## SCO1289 – Putative gntR-family regulatory protein in Streptomyces coelicolor

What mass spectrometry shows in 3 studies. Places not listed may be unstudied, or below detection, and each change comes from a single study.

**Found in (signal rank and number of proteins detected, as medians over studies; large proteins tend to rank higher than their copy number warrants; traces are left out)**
cultured cells [rank 1000 of 1900 (2 studies, 890 to 1200)]

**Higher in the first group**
mycelium of Streptomyces coelicolor M145 from batch fermentations; 41 h vs 29 h after inoculation (after vs before phosphate depletion): quantified only in M145 41 h (n=3)
Streptomyces coelicolor colonies grown on SFM agar; strain 2H1A vs wild type: 2.4-fold (n=3)